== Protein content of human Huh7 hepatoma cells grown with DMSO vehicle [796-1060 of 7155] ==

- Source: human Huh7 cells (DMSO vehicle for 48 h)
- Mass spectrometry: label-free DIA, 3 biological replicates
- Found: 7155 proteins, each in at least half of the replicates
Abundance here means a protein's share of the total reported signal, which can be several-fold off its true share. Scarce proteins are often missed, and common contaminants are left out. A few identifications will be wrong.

796. TUBB6 Tubulin beta-6 chain  220 ppm
797. ANXA6 Annexin A6  220 ppm
798. DECR1 2,4-dienoyl-CoA reductase [(3E)-enoyl-CoA-producing], mitochondrial  220 ppm
799. PRMT7 Protein arginine N-methyltransferase 7  220 ppm
800. BRIX1 Ribosome biogenesis protein BRX1 homolog  220 ppm
801. SRP14 Signal recognition particle 14 kDa protein  220 ppm
802. CAND1 Cullin-associated NEDD8-dissociated protein 1  220 ppm
803. MRPS7 Small ribosomal subunit protein uS7m  220 ppm
804. GSN Gelsolin  220 ppm
805. SWAP70 Switch-associated protein 70  220 ppm
806. TJP1 Tight junction protein 1  220 ppm
807. ATP5PB ATP synthase peripheral stalk subunit b, mitochondrial  220 ppm
808. NOMO1 BOS complex subunit NOMO1  220 ppm
809. PSMB6 Proteasome subunit beta type-6  220 ppm
810. PSME2 Proteasome activator complex subunit 2  220 ppm
811. IQGAP1 Ras GTPase-activating-like protein IQGAP1  220 ppm
812. PRPS2 Ribose-phosphate pyrophosphokinase 2  220 ppm
813. NSF Vesicle-fusing ATPase  220 ppm
814. SNW1 SNW domain-containing protein 1  220 ppm
815. IDH3B Isocitrate dehydrogenase [NAD] subunit beta, mitochondrial  220 ppm
816. ATAD3B ATPase family AAA domain-containing protein 3B  220 ppm
817. ME2 NAD-dependent malic enzyme, mitochondrial  220 ppm
818. ADPGK ADP-dependent glucokinase  220 ppm
819. EWSR1 RNA-binding protein EWS  220 ppm
820. BOP1 Ribosome biogenesis protein BOP1  220 ppm
821. RCC2 Protein RCC2  220 ppm
822. EIF3C Eukaryotic translation initiation factor 3 subunit C  220 ppm
823. AP1B1 AP-1 complex subunit beta-1  220 ppm
824. CARS1 Cysteine--tRNA ligase, cytoplasmic  220 ppm
825. NDUFB11 NADH dehydrogenase [ubiquinone] 1 beta subcomplex subunit 11, mitochondrial  220 ppm
826. DYNLRB1 Dynein light chain roadblock-type 1  220 ppm
827. EPB41L2 Band 4.1-like protein 2  220 ppm
828. PSMC3 26S proteasome regulatory subunit 6A  220 ppm
829. HNRNPA0 Heterogeneous nuclear ribonucleoprotein A0  220 ppm
830. ECI1 Enoyl-CoA delta isomerase 1, mitochondrial  220 ppm
831. EPRS1 Bifunctional glutamate/proline--tRNA ligase  220 ppm
832. CAPN1 Calpain-1 catalytic subunit  210 ppm
833. PLS3 Plastin-3  210 ppm
834. RBM25 RNA-binding protein 25  210 ppm
835. PQBP1 Polyglutamine-binding protein 1  210 ppm
836. PSMD7 26S proteasome non-ATPase regulatory subunit 7  210 ppm
837. SRSF6 Serine/arginine-rich splicing factor 6  210 ppm
838. POTEI POTE ankyrin domain family member I  210 ppm
839. NDUFA8 NADH dehydrogenase [ubiquinone] 1 alpha subcomplex subunit 8  210 ppm
840. CAPNS1 Calpain small subunit 1  210 ppm
841. LSM4 U6 snRNA-associated Sm-like protein LSm4  210 ppm
842. DAP3 Small ribosomal subunit protein mS29  210 ppm
843. COPE Coatomer subunit epsilon  210 ppm
844. NUDT5 ADP-sugar pyrophosphatase  210 ppm
845. EFTUD2 116 kDa U5 small nuclear ribonucleoprotein component  210 ppm
846. NANS N-acetylneuraminate-9-phosphate synthase  210 ppm
847. RNH1 Ribonuclease inhibitor  210 ppm
848. PYGL Glycogen phosphorylase, liver form  210 ppm
849. YLPM1 YLP motif-containing protein 1  210 ppm
850. SRSF10 Serine/arginine-rich splicing factor 10  210 ppm
851. ARPC3 Actin-related protein 2/3 complex subunit 3  210 ppm
852. BZW1 eIF5-mimic protein 2  210 ppm
853. NT5DC3 5'-nucleotidase domain-containing protein 3  210 ppm
854. PSMD14 26S proteasome non-ATPase regulatory subunit 14  210 ppm
855. AIMP1 Aminoacyl tRNA synthase complex-interacting multifunctional protein 1  210 ppm
856. NAT10 RNA cytidine acetyltransferase  210 ppm
857. PRPF40A Pre-mRNA-processing factor 40 homolog A  210 ppm
858. ATP5MK ATP synthase F(0) complex subunit k, mitochondrial  210 ppm
859. ACADVL Very long-chain specific acyl-CoA dehydrogenase, mitochondrial  210 ppm
860. EIF5B Eukaryotic translation initiation factor 5B  210 ppm
861. NOP56 Nucleolar protein 56  210 ppm
862. TRIM25 E3 ubiquitin/ISG15 ligase TRIM25  210 ppm
863. SSBP1 Single-stranded DNA-binding protein, mitochondrial  210 ppm
864. SMU1 WD40 repeat-containing protein SMU1  210 ppm
865. DDT D-dopachrome decarboxylase  210 ppm
866. FKBP3 Peptidyl-prolyl cis-trans isomerase FKBP3  210 ppm
867. ZYX Zyxin  210 ppm
868. PSMD13 26S proteasome non-ATPase regulatory subunit 13  210 ppm
869. RPS27L Ribosomal protein eS27-like  210 ppm
870. DYNC1LI1 Cytoplasmic dynein 1 light intermediate chain 1  210 ppm
871. GAR1 H/ACA ribonucleoprotein complex subunit 1  210 ppm
872. PSMA2 Proteasome subunit alpha type-2  210 ppm
873. UQCRH Cytochrome b-c1 complex subunit 6, mitochondrial  210 ppm
874. GOT1 Aspartate aminotransferase, cytoplasmic  200 ppm
875. WDR12 Ribosome biogenesis protein WDR12  200 ppm
876. COPB2 Coatomer subunit beta'  200 ppm
877. HARS1 Histidine--tRNA ligase, cytoplasmic  200 ppm
878. LYPLA1 Acyl-protein thioesterase 1  200 ppm
879. CISD2 CDGSH iron-sulfur domain-containing protein 2  200 ppm
880. DENR Density-regulated protein  200 ppm
881. IL18 Interleukin-18  200 ppm
882. XRN2 5'-3' exoribonuclease 2  200 ppm
883. COX6C Cytochrome c oxidase subunit 6C  200 ppm
884. PSMD6 26S proteasome non-ATPase regulatory subunit 6  200 ppm
885. MT-ATP8 ATP synthase F(0) complex subunit 8  200 ppm
886. SLC25A1 Tricarboxylate transport protein, mitochondrial  200 ppm
887. TXNL1 Thioredoxin-like protein 1  200 ppm
888. LAD1 Ladinin-1  200 ppm
889. CRABP2 Cellular retinoic acid-binding protein 2  200 ppm
890. ARPC1B Actin-related protein 2/3 complex subunit 1B  200 ppm
891. AP3S1 AP-3 complex subunit sigma-1  200 ppm
892. VMA21 Vacuolar ATPase assembly integral membrane protein VMA21  200 ppm
893. CIRBP Cold-inducible RNA-binding protein  200 ppm
894. DDX1 ATP-dependent RNA helicase DDX1  200 ppm
895. KPNA3 Importin subunit alpha-4  200 ppm
896. PTMS Parathymosin  200 ppm
897. PGAM5 Serine/threonine-protein phosphatase PGAM5, mitochondrial  200 ppm
898. BLVRB Flavin reductase (NADPH)  200 ppm
899. AARS1 Alanine--tRNA ligase, cytoplasmic  200 ppm
900. CLTA Clathrin light chain A  200 ppm
901. VPS26A Vacuolar protein sorting-associated protein 26A  200 ppm
902. NUDT21 Cleavage and polyadenylation specificity factor subunit 5  200 ppm
903. PPP1CB Serine/threonine-protein phosphatase PP1-beta catalytic subunit  200 ppm
904. NUTF2 Nuclear transport factor 2  200 ppm
905. DDX18 ATP-dependent RNA helicase DDX18  200 ppm
906. MED14 Mediator of RNA polymerase II transcription subunit 14  200 ppm
907. ECHS1 Enoyl-CoA hydratase, mitochondrial  200 ppm
908. DARS1 Aspartate--tRNA ligase, cytoplasmic  200 ppm
909. GNAI3 Guanine nucleotide-binding protein G(i) subunit alpha-3  200 ppm
910. PPM1G Protein phosphatase 1G  200 ppm
911. GDPD1 Lysophospholipase D GDPD1  200 ppm
912. EEF1E1 Eukaryotic translation elongation factor 1 epsilon-1  200 ppm
913. TAF15 TATA-binding protein-associated factor 2N  200 ppm
914. MYO1C Unconventional myosin-Ic  200 ppm
915. ATP6V1E1 V-type proton ATPase subunit E 1  200 ppm
916. NCBP1 Nuclear cap-binding protein subunit 1  200 ppm
917. TARDBP TAR DNA-binding protein 43  200 ppm
918. YWHAH 14-3-3 protein eta  190 ppm
919. RPA1 Replication protein A 70 kDa DNA-binding subunit  190 ppm
920. UBQLN1 Ubiquilin-1  190 ppm
921. PDAP1 28 kDa heat- and acid-stable phosphoprotein  190 ppm
922. DUT Deoxyuridine 5'-triphosphate nucleotidohydrolase, mitochondrial  190 ppm
923. CHMP5 Charged multivesicular body protein 5  190 ppm
924. NOP2 28S rRNA (cytosine(4447)-C(5))-methyltransferase  190 ppm
925. HCFC1 Host cell factor 1  190 ppm
926. SDC4 Syndecan-4  190 ppm
927. ADAR Double-stranded RNA-specific adenosine deaminase  190 ppm
928. ALDH7A1 Alpha-aminoadipic semialdehyde dehydrogenase  190 ppm
929. SCP2 Sterol carrier protein 2  190 ppm
930. MRPL14 Large ribosomal subunit protein uL14m  190 ppm
931. STRAP Serine-threonine kinase receptor-associated protein  190 ppm
932. DCXR L-xylulose reductase  190 ppm
933. PAIP2 Polyadenylate-binding protein-interacting protein 2  190 ppm
934. ANP32E Acidic leucine-rich nuclear phosphoprotein 32 family member E  190 ppm
935. CTBP1 C-terminal-binding protein 1  190 ppm
936. REXO2 Oligoribonuclease, mitochondrial  190 ppm
937. CD9 CD9 antigen  190 ppm
938. CPT1A Carnitine O-palmitoyltransferase 1, liver isoform  190 ppm
939. ARF4 ADP-ribosylation factor 4  190 ppm
940. EIF3I Eukaryotic translation initiation factor 3 subunit I  190 ppm
941. WARS1 Tryptophan--tRNA ligase, cytoplasmic  190 ppm
942. PPME1 Protein phosphatase methylesterase 1  190 ppm
943. UBE2K Ubiquitin-conjugating enzyme E2 K  190 ppm
944. NMD3 60S ribosomal export protein NMD3  190 ppm
945. QARS1 Glutamine--tRNA ligase  190 ppm
946. MRPL22 Large ribosomal subunit protein uL22m  190 ppm
947. ACSL3 Fatty acid CoA ligase Acsl3  190 ppm
948. SLC1A5 Neutral amino acid transporter B(0)  190 ppm
949. GDI1 Rab GDP dissociation inhibitor alpha  190 ppm
950. RBM39 RNA-binding protein 39  190 ppm
951. PSMG1 Proteasome assembly chaperone 1  190 ppm
952. EIF3E Eukaryotic translation initiation factor 3 subunit E  190 ppm
953. TM9SF2 Transmembrane 9 superfamily member 2  190 ppm
954. PFDN5 Prefoldin subunit 5  190 ppm
955. TMEM43 Transmembrane protein 43  190 ppm
956. SMS Spermine synthase  190 ppm
957. PSMA6 Proteasome subunit alpha type-6  190 ppm
958. ATP13A2 Polyamine-transporting ATPase 13A2  190 ppm
959. NIPSNAP1 Protein NipSnap homolog 1  190 ppm
960. ANXA11 Annexin A11  190 ppm
961. PSMD12 26S proteasome non-ATPase regulatory subunit 12  190 ppm
962. TSN Translin  190 ppm
963. EMG1 Ribosomal RNA small subunit methyltransferase NEP1  190 ppm
964. CSNK2A1 Casein kinase II subunit alpha  190 ppm
965. IGF2BP2 Insulin-like growth factor 2 mRNA-binding protein 2  190 ppm
966. CPSF6 Cleavage and polyadenylation specificity factor subunit 6  180 ppm
967. TOMM20 Mitochondrial import receptor subunit TOM20 homolog  180 ppm
968. CUL4B Cullin-4B  180 ppm
969. UBE2M NEDD8-conjugating enzyme Ubc12  180 ppm
970. CLPP ATP-dependent Clp protease proteolytic subunit, mitochondrial  180 ppm
971. GEMIN5 Gem-associated protein 5  180 ppm
972. STT3A Dolichyl-diphosphooligosaccharide--protein glycosyltransferase subunit STT3A  180 ppm
973. ALDH9A1 4-trimethylaminobutyraldehyde dehydrogenase  180 ppm
974. CAPRIN1 Caprin-1  180 ppm
975. SLC26A11 Sodium-independent sulfate anion transporter  180 ppm
976. SRP68 Signal recognition particle subunit SRP68  180 ppm
977. GCN1 Stalled ribosome sensor GCN1  180 ppm
978. REEP5 Receptor expression-enhancing protein 5  180 ppm
979. PTK7 Inactive tyrosine-protein kinase 7  180 ppm
980. AP2B1 AP-2 complex subunit beta  180 ppm
981. SF3B4 Splicing factor 3B subunit 4  180 ppm
982. MLEC Malectin  180 ppm
983. UFM1 Ubiquitin-fold modifier 1  180 ppm
984. GNL3 Guanine nucleotide-binding protein-like 3  180 ppm
985. EPCAM Epithelial cell adhesion molecule  180 ppm
986. DDX17 Probable ATP-dependent RNA helicase DDX17  180 ppm
987. BPNT2 Golgi-resident adenosine 3',5'-bisphosphate 3'-phosphatase  180 ppm
988. DLAT Dihydrolipoyllysine-residue acetyltransferase component of pyruvate dehydrogenase complex, mitochondrial  180 ppm
989. SF3A3 Splicing factor 3A subunit 3  180 ppm
990. FAM162A Protein FAM162A  180 ppm
991. RAB10 Ras-related protein Rab-10  180 ppm
992. MYDGF Myeloid-derived growth factor  180 ppm
993. OCIAD1 OCIA domain-containing protein 1  180 ppm
994. MTPN Myotrophin  180 ppm
995. F11R Junctional adhesion molecule A  180 ppm
996. PDP1 [Pyruvate dehydrogenase [acetyl-transferring]]-phosphatase 1, mitochondrial  180 ppm
997. FDXR NADPH:adrenodoxin oxidoreductase, mitochondrial  180 ppm
998. EBP 3-beta-hydroxysteroid-Delta(8),Delta(7)-isomerase  180 ppm
999. SMARCA5 SWI/SNF-related matrix-associated actin-dependent regulator of chromatin subfamily A member 5  180 ppm
1000. UQCR10 Cytochrome b-c1 complex subunit 9  180 ppm
1001. PLCB3 1-phosphatidylinositol 4,5-bisphosphate phosphodiesterase beta-3  180 ppm
1002. CLPTM1 Putative lipid scramblase CLPTM1  180 ppm
1003. NDUFA3 NADH dehydrogenase [ubiquinone] 1 alpha subcomplex subunit 3  180 ppm
1004. SLC7A5 Large neutral amino acids transporter small subunit 1  180 ppm
1005. SPTLC2 Serine palmitoyltransferase 2  180 ppm
1006. COPB1 Coatomer subunit beta  180 ppm
1007. PRPSAP2 Phosphoribosyl pyrophosphate synthase-associated protein 2  180 ppm
1008. AK3 GTP:AMP phosphotransferase AK3, mitochondrial  180 ppm
1009. PDLIM5 PDZ and LIM domain protein 5  180 ppm
1010. NDUFA13 NADH dehydrogenase [ubiquinone] 1 alpha subcomplex subunit 13  180 ppm
1011. COPZ1 Coatomer subunit zeta-1  180 ppm
1012. SRSF5 Serine/arginine-rich splicing factor 5  180 ppm
1013. SPTAN1 Spectrin alpha chain, non-erythrocytic 1  180 ppm
1014. CA2 Carbonic anhydrase 2  180 ppm
1015. MTHFD1L Monofunctional C1-tetrahydrofolate synthase, mitochondrial  180 ppm
1016. PSMD8 26S proteasome non-ATPase regulatory subunit 8  180 ppm
1017. DYNLL1 Dynein light chain 1, cytoplasmic  180 ppm
1018. PSMB4 Proteasome subunit beta type-4  180 ppm
1019. GPD2 Glycerol-3-phosphate dehydrogenase, mitochondrial  180 ppm
1020. SPTLC1 Serine palmitoyltransferase 1  180 ppm
1021. DSP Desmoplakin  180 ppm
1022. GPX1 Glutathione peroxidase 1  180 ppm
1023. NUP98 Nuclear pore complex protein Nup98-Nup96  180 ppm
1024. PCNP PEST proteolytic signal-containing nuclear protein  180 ppm
1025. CDK2 Cyclin-dependent kinase 2  180 ppm
1026. GSR Glutathione reductase, mitochondrial  180 ppm
1027. CCDC124 Coiled-coil domain-containing protein 124  170 ppm
1028. MYO5B Unconventional myosin-Vb  170 ppm
1029. EBNA1BP2 Probable rRNA-processing protein EBP2  170 ppm
1030. AK4 Adenylate kinase 4, mitochondrial  170 ppm
1031. VAMP3 Vesicle-associated membrane protein 3  170 ppm
1032. SEC22B Vesicle-trafficking protein SEC22b  170 ppm
1033. LAP3 Cytosol aminopeptidase  170 ppm
1034. ALDH18A1 Delta-1-pyrroline-5-carboxylate synthase  170 ppm
1035. PPIH Peptidyl-prolyl cis-trans isomerase H  170 ppm
1036. USP5 Ubiquitin carboxyl-terminal hydrolase 5  170 ppm
1037. SLC37A1 Glucose-6-phosphate exchanger SLC37A1  170 ppm
1038. LAMP1 Lysosome-associated membrane glycoprotein 1  170 ppm
1039. XPO1 Exportin-1  170 ppm
1040. DSG2 Desmoglein-2  170 ppm
1041. PSMB5 Proteasome subunit beta type-5  170 ppm
1042. MYG1 MYG1 exonuclease  170 ppm
1043. DCAF8 DDB1- and CUL4-associated factor 8  170 ppm
1044. UGGT1 UDP-glucose:glycoprotein glucosyltransferase 1  170 ppm
1045. DDX47 Probable ATP-dependent RNA helicase DDX47  170 ppm
1046. LMAN1 Protein ERGIC-53  170 ppm
1047. TRA2A Transformer-2 protein homolog alpha  170 ppm
1048. UBE2E2 Ubiquitin-conjugating enzyme E2 E2  170 ppm
1049. EIF4EBP1 Eukaryotic translation initiation factor 4E-binding protein 1  170 ppm
1050. MRPL37 Large ribosomal subunit protein mL37  170 ppm
1051. CNN2 Calponin-2  170 ppm
1052. MAFG Transcription factor MafG  170 ppm
1053. ATP1B1 Sodium/potassium-transporting ATPase subunit beta-1  170 ppm
1054. HACD3 Very-long-chain (3R)-3-hydroxyacyl-CoA dehydratase 3  170 ppm
1055. GTF2I General transcription factor II-I  170 ppm
1056. NAA15 N-alpha-acetyltransferase 15, NatA auxiliary subunit  170 ppm
1057. PACSIN2 Protein kinase C and casein kinase substrate in neurons protein 2  170 ppm
1058. U2SURP U2 snRNP-associated SURP motif-containing protein  170 ppm
1059. NDUFS1 NADH-ubiquinone oxidoreductase 75 kDa subunit, mitochondrial  170 ppm
1060. EMD Emerin  170 ppm